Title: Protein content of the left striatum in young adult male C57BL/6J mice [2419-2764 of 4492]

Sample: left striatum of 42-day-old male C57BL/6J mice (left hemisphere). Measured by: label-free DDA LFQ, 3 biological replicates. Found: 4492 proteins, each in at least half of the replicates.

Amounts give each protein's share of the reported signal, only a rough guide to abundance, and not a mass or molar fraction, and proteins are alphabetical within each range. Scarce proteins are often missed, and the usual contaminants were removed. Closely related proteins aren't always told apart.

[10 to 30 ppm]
gene,protein_id,protein_name
2410002F23Rik,Q3TE80,RIKEN cDNA 2410002F23 gene
Abcb8,Q9CXJ4,Mitochondrial potassium channel ATP-binding subunit
Abcf1,Q6P542,ATP-binding cassette sub-family F member 1
Abhd10,Q6PE15,"Palmitoyl-protein thioesterase ABHD10, mitochondrial"
Abhd17b,Q7M759,Alpha/beta hydrolase domain-containing protein 17B
Abhd6,Q8R2Y0,Monoacylglycerol lipase ABHD6
Abl2,Q4JIM5,Tyrosine-protein kinase ABL2
Acads,Q07417,"Short-chain specific acyl-CoA dehydrogenase, mitochondrial"
Acp6,Q8BP40,Lysophosphatidic acid phosphatase type 6
Acss1,Q99NB1,"Acetyl-coenzyme A synthetase 2-like, mitochondrial"
Actbl2,Q8BFZ3,Beta-actin-like protein 2
Acyp2,P56375,Acylphosphatase-2
Adcy1,O88444,Adenylate cyclase type 1
Agap1,Q8BXK8,"Arf-GAP with GTPase, ANK repeat and PH domain-containing protein 1"
Agpat5,Q9D1E8,1-acyl-sn-glycerol-3-phosphate acyltransferase epsilon
Ak5,Q920P5,Adenylate kinase isoenzyme 5
Akap10,O88845,"A-kinase anchor protein 10, mitochondrial"
Akr1b10,Q8BIV6,aldose reductase
Amdhd2,Q8JZV7,N-acetylglucosamine-6-phosphate deacetylase
Ank1,Q02357,Ankyrin-1
Anln,Q8K298,Anillin
Anp32b,Q9EST5,Acidic leucine-rich nuclear phosphoprotein 32 family member B
Anp32e,P97822,Acidic leucine-rich nuclear phosphoprotein 32 family member E
Apbb1,Q9QXJ1,Amyloid beta precursor protein binding family B member 1
Apool,Q78IK4,MICOS complex subunit Mic27
Aprt,P08030,Adenine phosphoribosyltransferase
Arfgap2,Q99K28,ADP-ribosylation factor GTPase-activating protein 2
Arfgef3,Q3UGY8,Brefeldin A-inhibited guanine nucleotide-exchange protein 3
Arhgap21,Q6DFV3,Rho GTPase-activating protein 21
Arhgap26,Q6ZQ82,Rho GTPase-activating protein 26
Arl15,Q8BGR6,ADP-ribosylation factor-like protein 15
Arl6ip1,Q9JKW0,ADP-ribosylation factor-like protein 6-interacting protein 1
Armc8,Q9DBR3,Armadillo repeat-containing protein 8
Arpin,Q9D0A3,Arpin
Arvcf,P98203,Splicing regulator ARVCF
Asl,Q91YI0,Argininosuccinate lyase
Atat1,Q8K341,Alpha-tubulin N-acetyltransferase 1
Atg16l1,Q8C0J2,Autophagy-related protein 16-1
Atg2b,Q80XK6,Autophagy-related protein 2 homolog B
Atpaf1,Q811I0,ATP synthase mitochondrial F1 complex assembly factor 1
Bcl11b,Q99PV8,B-cell lymphoma/leukemia 11B
Bola1,Q9D8S9,BolA-like protein 1
Bpgm,P15327,Bisphosphoglycerate mutase
Brox,Q8K2Q7,BRO1 domain-containing protein BROX
Bzw1,Q9CQC6,eIF5-mimic protein 2
C1ql3/C1ql2,Q9ESN4,Complement C1q-like protein 3
Cacna1b,O55017,Voltage-dependent N-type calcium channel subunit alpha-1B
Cbx5,Q61686,Chromobox protein homolog 5
Ccar1,Q8CH18,Cell division cycle and apoptosis regulator protein 1
Ccdc127,Q3TC33,Coiled-coil domain-containing protein 127
Ccdc136,Q3TVA9,Coiled-coil domain-containing protein 136
Celf1,P28659,CUGBP Elav-like family member 1
Cfap36,Q8C6E0,Cilia- and flagella-associated protein 36
Chid1,Q922Q9,Chitinase domain-containing protein 1
Chm,Q9QXG2,Rab proteins geranylgeranyltransferase component A 1
Chmp6,P0C0A3,Charged multivesicular body protein 6
Chp1,P61022,Calcineurin B homologous protein 1
Chrm4,P32211,Muscarinic acetylcholine receptor M4
Clec2l,P0C7M9,C-type lectin domain family 2 member L
Clpp,O88696,"ATP-dependent Clp protease proteolytic subunit, mitochondrial"
Cluh,Q5SW19,Clustered mitochondria protein homolog
Clybl,Q8R4N0,"Citramalyl-CoA lyase, mitochondrial"
Cnbp,P53996,CCHC-type zinc finger nucleic acid binding protein
Cnst,Q8CBC4,Consortin
Commd9,Q8K2Q0,COMM domain-containing protein 9
Coro2a,Q8C0P5,Coronin-2A
Cpm,Q80V42,Carboxypeptidase M
Cpt2,P52825,"Carnitine O-palmitoyltransferase 2, mitochondrial"
Cryzl1,Q921W4,Quinone oxidoreductase-like protein 1
Csnk1g3,Q8C4X2,Casein kinase I isoform gamma-3
Cul4a,Q3TCH7,Cullin-4A
Cyp2s1,Q9DBX6,Cytochrome P450 2S1
Daam1,Q8BPM0,Disheveled-associated activator of morphogenesis 1
Daam2,Q80U19,Disheveled-associated activator of morphogenesis 2
Dctn6,Q9WUB4,Dynactin subunit 6
Dcun1d2,Q8BZJ7,DCN1-like protein 2
Ddhd1,F8WHP5,Phospholipase DDHD1
Ddi2,A2ADY9,Protein DDI1 homolog 2
Ddx19b,Q8R3C7,DEAD (Asp-Glu-Ala-Asp) box polypeptide 19b
Ddx42,Q810A7,ATP-dependent RNA helicase DDX42
Dgke,Q9R1C6,Diacylglycerol kinase epsilon
Dgkz,Q80UP3,Diacylglycerol kinase zeta
Dhrs7,Q9CXR1,Dehydrogenase/reductase SDR family member 7
Diaph2,O70566,Protein diaphanous homolog 2
Dmxl1,Q6PNC0,DmX-like protein 1
Drg2,Q9QXB9,Developmentally-regulated GTP-binding protein 2
Ech1,O35459,"Delta(3,5)-Delta(2,4)-dienoyl-CoA isomerase, mitochondrial"
Eif3g,Q9Z1D1,Eukaryotic translation initiation factor 3 subunit G
Eif6,O55135,Eukaryotic translation initiation factor 6
Elavl3,Q60900,ELAV-like protein 3
Emc2,Q9CRD2,ER membrane protein complex subunit 2
Emc7,Q9EP72,Endoplasmic reticulum membrane protein complex subunit 7
Emc8,O70378,ER membrane protein complex subunit 8
Enah,Q03173,Protein enabled homolog
Enpp5,Q5DTL0,MKIAA4152 protein
Ero1a,Q8R180,ERO1-like protein alpha
Faah,O08914,Fatty-acid amide hydrolase 1
Fam177a1,Q8BR63,Protein FAM177A1
Fga,E9PV24,Fibrinogen alpha chain
Fgf12/Fgf14,P61329,Fibroblast growth factor 12
Fmnl1,Q9JL26,Formin-like protein 1
Fmr1,P35922,Fragile X messenger ribonucleoprotein 1
Fntb,Q8K2I1,Protein farnesyltransferase subunit beta
Fubp1,Q91WJ8,Far upstream element-binding protein 1
Fxr1,Q61584,RNA-binding protein FXR1
G3bp1,P97855,Ras GTPase-activating protein-binding protein 1
Gabarapl1,Q8R3R8,Gamma-aminobutyric acid receptor-associated protein-like 1
Gabarapl2,P60521,Gamma-aminobutyric acid receptor-associated protein-like 2
Gabrg2,P22723,Gamma-aminobutyric acid receptor subunit gamma-2
Galk1,Q9R0N0,Galactokinase
Gatad2b,Q8VHR5,Transcriptional repressor p66-beta
Gcdh,Q60759,"Glutaryl-CoA dehydrogenase, mitochondrial"
Gclm,O09172,Glutamate--cysteine ligase regulatory subunit
Gde1,Q9JL56,Glycerophosphodiester phosphodiesterase 1
Gfer,P56213,FAD-linked sulfhydryl oxidase ALR
Gfm1,Q8K0D5,"Elongation factor G, mitochondrial"
Ggps1,Q9WTN0,Geranylgeranyl pyrophosphate synthase
Gmppa,Q922H4,Mannose-1-phosphate guanylyltransferase regulatory subunit alpha
Gng5,Q80SZ7,Guanine nucleotide-binding protein G(I)/G(S)/G(O) subunit gamma-5
Gnpda2,Q9CRC9,Glucosamine-6-phosphate deaminase 2
Grin2a,P35436,"Glutamate receptor ionotropic, NMDA 2A"
Gsdme,Q9Z2D3,Gasdermin-E
Gtf2i,Q9ESZ8,General transcription factor II-I
Hapln4,Q80WM4,Hyaluronan and proteoglycan link protein 4
Hccs,P53702,Holocytochrome c-type synthase
Hcfc1,Q61191,Host cell factor 1
Hdac6,Q9Z2V5,Protein deacetylase HDAC6
Hddc2,Q3SXD3,5'-deoxynucleotidase HDDC2
Hip1,Q8VD75,Huntingtin-interacting protein 1
Hmgb3,O54879,High mobility group protein B3
Hnmt,Q91VF2,Histamine N-methyltransferase
Hpx,Q91X72,Hemopexin
Hsd17b8,P50171,(3R)-3-hydroxyacyl-CoA dehydrogenase
Hsdl2,Q2TPA8,Hydroxysteroid dehydrogenase-like protein 2
Hypk,Q9CR41,Huntingtin-interacting protein K
Iah1,Q9DB29,Isoamyl acetate-hydrolyzing esterase 1 homolog
Iba57,Q8CAK1,"Iron-sulfur cluster assembly factor IBA57, mitochondrial"
Igbp1,Q61249,Immunoglobulin-binding protein 1
Ipo9,Q91YE6,Importin-9
Isoc1,Q91V64,Isochorismatase domain-containing protein 1
Itgav,P43406,Integrin alpha-V
Itih3,Q61704,Inter-alpha-trypsin inhibitor heavy chain H3
Itsn2,Q9Z0R6,Intersectin-2
Katnal1,Q8K0T4,Katanin p60 ATPase-containing subunit A-like 1
Kcna1,P16388,Potassium voltage-gated channel subfamily A member 1
Kcnab1,P63143,Voltage-gated potassium channel subunit beta-1
Khdrbs3,Q9R226,"KH domain-containing, RNA-binding, signal transduction-associated protein 3"
Kiaa1549,Q68FD9,UPF0606 protein KIAA1549
Kif3a,P28741,Kinesin-like protein KIF3A
Kif5a,P33175,Kinesin heavy chain isoform 5A
Kpna1,Q60960,Importin subunit alpha-5
Lamp5,Q9D387,Lysosome-associated membrane glycoprotein 5
Larp1,Q6ZQ58,La-related protein 1
Limch1,Q3UH68,LIM and calponin homology domains-containing protein 1
Lin7b,O88951,Protein lin-7 homolog B
Lrrc40,Q9CRC8,Leucine-rich repeat-containing protein 40
Lrrc8a,Q80WG5,Volume-regulated anion channel subunit LRRC8A
Lsm12,Q9D0R8,Protein LSM12
Lsm7,Q9CQQ8,U6 snRNA-associated Sm-like protein LSm7
Lynx1,P0DP60,Ly-6/neurotoxin-like protein 1
Lyrm4,Q8K215,LYR motif-containing protein 4
Lztfl1,Q9JHQ5,Leucine zipper transcription factor-like protein 1
Man2c1,Q91W89,Alpha-mannosidase 2C1
Mbnl2,Q8C181,Muscleblind-like protein 2
Mboat7,Q8CHK3,Membrane-bound acylglycerophosphatidylinositol O-acyltransferase MBOAT7
Memo1,Q91VH6,Protein MEMO1
Mlst8,Q9DCJ1,Target of rapamycin complex subunit LST8
Mogs,Q80UM7,Mannosyl-oligosaccharide glucosidase
Mon2,Q80TL7,Protein MON2 homolog
Mpped2,Q9CZJ0,Metallophosphoesterase MPPED2
Mras,O08989,Ras-related protein M-Ras
Mrpl10,Q3TBW2,Large ribosomal subunit protein uL10m
Mrps18b,Q99N84,Small ribosomal subunit protein mS40
Myadm,O35682,Myeloid-associated differentiation marker
Naa15,Q80UM3,"N-alpha-acetyltransferase 15, NatA auxiliary subunit"
Nadk2,Q8C5H8,"NAD kinase 2, mitochondrial"
Ncoa5,Q91W39,Nuclear receptor coactivator 5
Ndel1,Q9ERR1,Nuclear distribution protein nudE-like 1
Ndufaf4,Q9D1H6,NADH dehydrogenase [ubiquinone] 1 alpha subcomplex assembly factor 4
Nhlrc2,Q8BZW8,NHL repeat-containing protein 2
Nid2,O88322,Nidogen-2
Nme3,Q9WV85,Nucleoside diphosphate kinase 3
Nop58,Q6DFW4,Nucleolar protein 58
Npl,Q9DCJ9,N-acetylneuraminate lyase
Nrbp1,Q99J45,Nuclear receptor-binding protein
Nsg2,P47759,Neuronal vesicle trafficking-associated protein 2
Nt5c2,Q3V1L4,Cytosolic purine 5'-nucleotidase
Nudt11/Nudt10,P0C028,Diphosphoinositol polyphosphate phosphohydrolase 3-beta
Nup93,Q8BJ71,Nuclear pore complex protein Nup93
Ocrl,Q6NVF0,Inositol polyphosphate 5-phosphatase OCRL
Ogfr,Q99PG2,Opioid growth factor receptor
Oplah,Q8K010,5-oxoprolinase
Osbpl2,Q8BX94,Oxysterol-binding protein-related protein 2
Otud6b,Q8K2H2,Deubiquitinase OTUD6B
Pabpn1,Q8CCS6,Polyadenylate-binding protein 2
Pafah1b3,Q61205,Platelet-activating factor acetylhydrolase IB subunit alpha1
Pam16,Q9CQV1,Mitochondrial import inner membrane translocase subunit TIM16
Pcnp,Q6P8I4,PEST proteolytic signal-containing nuclear protein
Pcsk2,P21661,Neuroendocrine convertase 2
Pde8b,E9Q4S1,"High affinity cAMP-specific and IBMX-insensitive 3',5'-cyclic phosphodiesterase 8B"
Pdpr,Q7TSQ8,"Pyruvate dehydrogenase phosphatase regulatory subunit, mitochondrial"
Pex19,Q8VCI5,Peroxisomal biogenesis factor 19
Pfdn1,Q9CWM4,Prefoldin subunit 1
Pgam5,Q8BX10,"Serine/threonine-protein phosphatase PGAM5, mitochondrial"
Pgm3,Q9CYR6,Phosphoacetylglucosamine mutase
Pigs,Q6PD26,GPI-anchor transamidase component PIGS
Pik3r4,Q8VD65,Phosphoinositide 3-kinase regulatory subunit 4
Pitpnb,P53811,Phosphatidylinositol transfer protein beta isoform
Plcd1,Q8R3B1,"1-phosphatidylinositol 4,5-bisphosphate phosphodiesterase delta-1"
Plekha5,E9Q6H8,"Pleckstrin homology domain-containing, family A member 5"
Pomgnt2,Q8BW41,"Protein O-linked-mannose beta-1,4-N-acetylglucosaminyltransferase 2"
Pon2,Q62086,Serum paraoxonase/arylesterase 2
Ppp1r13b,Q62415,Apoptosis-stimulating of p53 protein 1
Ppp1r14a,Q91VC7,Protein phosphatase 1 regulatory subunit 14A
Ppp1r16b,Q8VHQ3,Protein phosphatase 1 regulatory inhibitor subunit 16B
Ppp2cb,P62715,Serine/threonine-protein phosphatase 2A catalytic subunit beta isoform
Prkar1b,P12849,cAMP-dependent protein kinase type I-beta regulatory subunit
Psme1,P97371,Proteasome activator complex subunit 1
Psph,Q99LS3,Phosphoserine phosphatase
Ptpn9,O35239,Tyrosine-protein phosphatase non-receptor type 9
Ptprn,Q60673,Receptor-type tyrosine-protein phosphatase-like N
Pts,Q9R1Z7,6-pyruvoyl tetrahydrobiopterin synthase
Pycr2,Q922Q4,Pyrroline-5-carboxylate reductase 2
Q8C3W1,Q8C3W1,Uncharacterized protein C1orf198 homolog
Rab11fip2,G3XA57,Rab11 family-interacting protein 2
Rab12,P35283,Ras-related protein Rab-12
Rab15,Q8K386,Ras-related protein Rab-15
Rab39b,Q8BHC1,Ras-related protein Rab-39B
Rab4b,Q91ZR1,Ras-related protein Rab-4B
Rab8a,P55258,Ras-related protein Rab-8A
Rab8b,P61028,Ras-related protein Rab-8B
Rabif,Q91X96,Guanine nucleotide exchange factor MSS4
Rad23a,P54726,UV excision repair protein RAD23 homolog A
Ralgapa1,Q6GYP7,Ral GTPase-activating protein subunit alpha-1
Raph1,F2Z3U3,Ras association (RalGDS/AF-6) and pleckstrin homology domains 1
Rasd2,P63032,GTP-binding protein Rhes
Rb1cc1,Q9ESK9,RB1-inducible coiled-coil protein 1
Rcan1,Q9JHG6,Calcipressin-1
Reps2,Q80XA6,RalBP1-associated Eps domain-containing protein 2
Rfk,Q8CFV9,Riboflavin kinase
Rftn2,Q8CHX7,Raftlin-2
Rgs10,Q9CQE5,Regulator of G-protein signaling 10
Rgs17,Q9QZB0,Regulator of G-protein signaling 17
Rims2,Q9EQZ7,Regulating synaptic membrane exocytosis protein 2
Rpl13a,P19253,Large ribosomal subunit protein uL13
Rpl22l1,Q9D7S7,Ribosomal protein eL22-like 1
Rpl30,P62889,Large ribosomal subunit protein eL30
Rpl34,Q9D1R9,Large ribosomal subunit protein eL34
Rpl36,P47964,Large ribosomal subunit protein eL36
Rps24,P62849,Small ribosomal subunit protein eS24
Rps29,P62274,Small ribosomal subunit protein uS14
Rtn4ip1,Q924D0,"NAD(P)H oxidoreductase RTN4IP1, mitochondrial"
S100a6,P14069,Protein S100-A6
Sap18,O55128,Histone deacetylase complex subunit SAP18
Scg3,P47867,Secretogranin-3
Scg5,P12961,Neuroendocrine protein 7B2
Scn1b,P97952,Sodium channel regulatory subunit beta-1
Scyl1,Q9EQC5,N-terminal kinase-like protein
Sec23ip,Q6NZC7,SEC23-interacting protein
Sec24b,Q80ZX0,"Sec24-related gene family, member B (S. cerevisiae)"
Sept8,B7ZC46,Septin-8
Serpine2,Q07235,Glia-derived nexin
Sf3b4,Q8QZY9,Splicing factor 3B subunit 4
Sgsm1,Q8BPQ7,Small G protein signaling modulator 1
Sh3kbp1,Q8R550,SH3 domain-containing kinase-binding protein 1
Shmt2,Q9CZN7,"Serine hydroxymethyltransferase, mitochondrial"
Sirt5,Q8K2C6,"NAD-dependent protein deacylase sirtuin-5, mitochondrial"
Slc16a1,P53986,Monocarboxylate transporter 1
Slc25a10,Q9QZD8,Mitochondrial dicarboxylate carrier
Slc25a51,Q5HZI9,Mitochondrial nicotinamide adenine dinucleotide transporter SLC25A51
Slc38a3,Q9DCP2,Sodium-coupled neutral amino acid transporter 3
Slc6a9,P28571,Sodium- and chloride-dependent glycine transporter 1
Snap29,Q9ERB0,Synaptosomal-associated protein 29
Snapin,Q9Z266,SNARE-associated protein Snapin
Snrnp40,Q6PE01,U5 small nuclear ribonucleoprotein 40 kDa protein
Snrpc,Q62241,U1 small nuclear ribonucleoprotein C
Snrpe,P62305,Small nuclear ribonucleoprotein E
Snx15,Q91WE1,Sorting nexin-15
Snx30,Q8CE50,Sorting nexin-30
Sorcs2,Q9EPR5,VPS10 domain-containing receptor SorCS2
Sord,Q64442,Sorbitol dehydrogenase
Spart,Q8R1X6,Spartin
Spg7,Q3ULF4,Mitochondrial inner membrane m-AAA protease component paraplegin
Spon1,Q8VCC9,Spondin-1
Sqstm1,Q64337,Sequestosome-1
Srp54,P14576,Signal recognition particle subunit SRP54
Srp68,Q8BMA6,Signal recognition particle subunit SRP68
Srsf5,O35326,Serine/arginine-rich splicing factor 5
Ssr4,Q62186,Translocon-associated protein subunit delta
Sst,P60041,Somatostatin
Stard10,Q9JMD3,START domain-containing protein 10
Suclg2,Q9Z2I8,"Succinate--CoA ligase [GDP-forming] subunit beta, mitochondrial"
Suox,Q8R086,"Sulfite oxidase, mitochondrial"
Surf4,Q64310,Surfeit locus protein 4
Syap1,Q9D5V6,Synapse-associated protein 1
Syt6,Q9R0N8,Synaptotagmin-6
Tbca,P48428,Tubulin-specific chaperone A
Tbcc,Q8VCN9,Tubulin-specific chaperone C
Tbcd,Q8BYA0,Tubulin-specific chaperone D
Tbce,Q8CIV8,Tubulin-specific chaperone E
Tbcel,Q8C5W3,Tubulin-specific chaperone cofactor E-like protein
Tbck,Q8BM85,TBC domain-containing protein kinase-like protein
Tcea1,P10711,Transcription elongation factor A protein 1
Tfam,P40630,"Transcription factor A, mitochondrial"
Tfrc,Q62351,Transferrin receptor protein 1
Thumpd1,Q99J36,THUMP domain-containing protein 1
Tial1,P70318,Nucleolysin TIAR
Timm10b,Q9WV96,Mitochondrial import inner membrane translocase subunit Tim10 B
Tjp2,Q9Z0U1,Tight junction protein 2
Tkfc,Q8VC30,Triokinase/FMN cyclase
Tmem132a,Q922P8,Transmembrane protein 132A
Tmem163,Q8C996,Transmembrane protein 163
Tomm34,Q9CYG7,Mitochondrial import receptor subunit TOM34
Top2b,Q64511,DNA topoisomerase 2-beta
Trappc11,B2RXC1,Trafficking protein particle complex subunit 11
Trappc12,Q8K2L8,Trafficking protein particle complex subunit 12
Trappc3,O55013,Trafficking protein particle complex subunit 3
Trim32,Q8CH72,E3 ubiquitin-protein ligase TRIM32
Tsc1,Q9EP53,Hamartin
Tsr2,Q8C8T8,Pre-rRNA-processing protein TSR2 homolog
Ttc19,Q8CC21,"Tetratricopeptide repeat protein 19, mitochondrial"
Ube2q1,Q7TSS2,Ubiquitin-conjugating enzyme E2 Q1
Ube3c,Q80U95,Ubiquitin-protein ligase E3C
Ube4a,E9Q735,Ubiquitin conjugation factor E4 A
Ufd1,P70362,Ubiquitin recognition factor in ER-associated degradation protein 1
Ugt8,Q64676,2-hydroxyacylsphingosine 1-beta-galactosyltransferase
Umps,P13439,Uridine 5'-monophosphate synthase
Uprt,B1AVZ0,Uracil phosphoribosyltransferase homolog
Uqcr11,Q9CPX8,Cytochrome b-c1 complex subunit 10
Usp11,Q99K46,Ubiquitin carboxyl-terminal hydrolase 11
Vac14,Q80WQ2,Protein VAC14 homolog
Vipas39,Q8BGQ1,Spermatogenesis-defective protein 39 homolog
Vps11,Q91W86,Vacuolar protein sorting-associated protein 11 homolog
Vps33a,Q9D2N9,Vacuolar protein sorting-associated protein 33A
Vps33b,P59016,Vacuolar protein sorting-associated protein 33B
Vps4b,P46467,Vacuolar protein sorting-associated protein 4B
Vti1b,O88384,Vesicle transport through interaction with t-SNAREs homolog 1B
Vwa8,Q8CC88,von Willebrand factor A domain-containing protein 8
Washc2,Q6PGL7,WASH complex subunit 2
Yars2,Q8BYL4,"Tyrosine--tRNA ligase, mitochondrial"
Ylpm1,Q9R0I7,YLP motif-containing protein 1
Ythdf1,P59326,YTH domain-containing family protein 1
Zc3h7b,F8VPP8,Zinc finger CCCH type-containing 7B
Zfyve1,Q810J8,Zinc finger FYVE domain-containing protein 1
Znf207,Q9JMD0,BUB3-interacting and GLEBS motif-containing protein ZNF207
Zyx,Q62523,Zyxin